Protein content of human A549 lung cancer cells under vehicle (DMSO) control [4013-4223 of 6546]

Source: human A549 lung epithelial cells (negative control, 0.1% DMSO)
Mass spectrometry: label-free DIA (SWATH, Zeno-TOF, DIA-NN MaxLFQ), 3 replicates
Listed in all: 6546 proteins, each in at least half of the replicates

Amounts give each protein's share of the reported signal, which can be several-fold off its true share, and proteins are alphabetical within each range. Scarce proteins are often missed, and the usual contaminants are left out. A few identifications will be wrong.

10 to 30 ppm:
ABHD16A [O95870]
AFG2B [Q9BVQ7]
AKAP8 [O43823]
ALG11 [Q2TAA5]
ALG3 [Q92685]
ANKRD10 [Q9NXR5]
ANKRD17 [O75179]
ANXA8L1 [Q5VT79]
ARFGEF1 [Q9Y6D6]
ARHGEF11 [O15085]
ARHGEF28 [Q8N1W1]
ARID1A [O14497]
ARK2N [Q96B23]
ARL15 [Q9NXU5]
ATP11C [Q8NB49]
BACC1 [Q8IXM2]
BCR [P11274]
BLOC1S1 [P78537]
C2CD5 [Q86YS7]
CAMSAP2 [Q08AD1]
CANT1 [Q8WVQ1]
CARNMT1 [Q8N4J0]
CBX5 [P45973]
CCNB1 [P14635]
CDC42EP4 [Q9H3Q1]
CDKAL1 [Q5VV42]
CEP97 [Q8IW35]
CFDP1 [Q9UEE9]
CHCHD10 [Q8WYQ3]
CLDN1 [O95832]
CMTM6 [Q9NX76]
COG4 [Q9H9E3]
CPVL [Q9H3G5]
CRELD1 [Q96HD1]
CRLF3 [Q8IUI8]
CWC22 [Q9HCG8]
DDX10 [Q13206]
DDX28 [Q9NUL7]
DDX55 [Q8NHQ9]
DHX38 [Q92620]
DICER1 [Q9UPY3]
DIP2B [Q9P265]
DOCK8 [Q8NF50]
DPCD [Q9BVM2]
DPF2 [Q92785]
DPM3 [Q9P2X0]
DTX3L [Q8TDB6]
ECD [O95905]
EHD3 [Q9NZN3]
ELF3 [P78545]
ELOVL1 [Q9BW60]
EXT2 [Q93063]
EXTL2 [Q9UBQ6]
FAM20B [O75063]
FANCI [Q9NVI1]
FAS [P25445]
FIBP [O43427]
FNBP1L [Q5T0N5]
FOXK2 [Q01167]
FOXRED1 [Q96CU9]
FRG1 [Q14331]
FUCA1 [P04066]
GAK [O14976]
GAMT [Q14353]
GBP2 [P32456]
GDAP2 [Q9NXN4]
GDE1 [Q9NZC3]
GPR108 [Q9NPR9]
GTF2B [Q00403]
GUK1 [Q16774]
GUSB [P08236]
HAUS3 [Q68CZ6]
HDHD2 [Q9H0R4]
HEATR5A [Q86XA9]
HEMK2 [Q9Y5N5]
HLA-H [P01893]
HPS6 [Q86YV9]
IKBKB [O14920]
KDM2A [Q9Y2K7]
KIAA0319L [Q8IZA0]
KIF20A [O95235]
KIFC3 [Q9BVG8]
LAMTOR5 [O43504]
LRATD2 [Q96KN1]
LRCH4 [O75427]
LRP1 [Q07954]
MAP3K7 [O43318]
MEAK7 [Q6P9B6]
MED14 [O60244]
MED15 [Q96RN5]
MED27 [Q6P2C8]
MET [P08581]
Mgu [P10746]
MIF4GD [A9UHW6]
MLPH [Q9BV36]
MLYCD [O95822]
MPDZ [O75970]
MRC2 [Q9UBG0]
MRPL43 [Q8N983]
MTARC2 [Q969Z3]
MTFR1 [Q15390]
MTMR2 [Q13614]
MTMR6 [Q9Y217]
MTPAP [Q9NVV4]
MYH11 [P35749]
NAA30 [Q147X3]
NABP2 [Q9BQ15]
NDUFB9 [Q9Y6M9]
NKTR [P30414]
NRF1 [Q16656]
NSUN4 [Q96CB9]
NUDCD2 [Q8WVJ2]
NUDT15 [Q9NV35]
NUDT16L1 [Q9BRJ7]
NUDT9 [Q9BW91]
NUMBL [Q9Y6R0]
ORC4 [O43929]
P2RX4 [Q99571]
P3H4 [Q92791]
PALS1 [Q8N3R9]
PANK2 [Q9BZ23]
PCMTD1 [Q96MG8]
PCYT2 [Q99447]
PEX19 [P40855]
PEX6 [Q13608]
PFDN4 [Q9NQP4]
PHAX [Q9H814]
PHIP [Q8WWQ0]
PI4KB [Q9UBF8]
PIK3R4 [Q99570]
PITPNM1 [O00562]
PLPP3 [O14495]
POLA2 [Q14181]
POLR1F [Q3B726]
PPFIBP1 [Q86W92]
PPP2R5C [Q13362]
PRRC2A [P48634]
PSMB10 [P40306]
PTPN2 [P17706]
PYCARD [Q9ULZ3]
Q6ZSR9 Uncharacterized protein FLJ45252
RAB11FIP5 [Q9BXF6]
RASSF2 [P50749]
RCN1 [Q15293]
RCOR3 [Q9P2K3]
RHOC [P08134]
RMDN1 [Q96DB5]
RNF31 [Q96EP0]
RNGTT [O60942]
RPL36 [Q9Y3U8]
RPS6KA4 [O75676]
RPS6KB1 [P23443]
RSF1 [Q96T23]
SAMHD1 [Q9Y3Z3]
SEC14L2 [O76054]
SENP3 [Q9H4L4]
SERPINE1 [P05121]
SERPINF1 [P36955]
SGPP1 [Q9BX95]
SLC15A4 [Q8N697]
SLC16A4 [O15374]
SLC25A40 [Q8TBP6]
SLC29A3 [Q9BZD2]
SLC39A11 [Q8N1S5]
SLC39A6 [Q13433]
SMG7 [Q92540]
SMYD3 [Q9H7B4]
SNCA [P37840]
SNF8 [Q96H20]
SNX15 [Q9NRS6]
SPG7 [Q9UQ90]
SRFBP1 [Q8NEF9]
SRGAP2 [O75044]
SRR [Q9GZT4]
STRA6 [Q9BX79]
STX10 [O60499]
TAB1 [Q15750]
TAOK1 [Q7L7X3]
TARBP2 [Q15633]
TBC1D4 [O60343]
TBCC [Q15814]
TK2 [O00142]
TLN2 [Q9Y4G6]
TMEM41B [Q5BJD5]
TNPO2 [O14787]
TOX4 [O94842]
TP53BP2 [Q13625]
TRMT1 [Q9NXH9]
TSC2 [P49815]
TSPYL1 [Q9H0U9]
TTC5 [Q8N0Z6]
TTI2 [Q6NXR4]
TUT1 [Q9H6E5]
UAP1 [Q16222]
UBAP2 [Q5T6F2]
UFSP2 [Q9NUQ7]
UHRF2 [Q96PU4]
UQCC1 [Q9NVA1]
USP19 [O94966]
USP22 [Q9UPT9]
USP30 [Q70CQ3]
USP40 [Q9NVE5]
VTI1A [Q96AJ9]
WAC [Q9BTA9]
WDR13 [Q9H1Z4]
WDR48 [Q8TAF3]
WRNIP1 [Q96S55]
YIPF3 [Q9GZM5]
YIPF6 [Q96EC8]
ZFC3H1 [O60293]
ZFP91 [Q96JP5]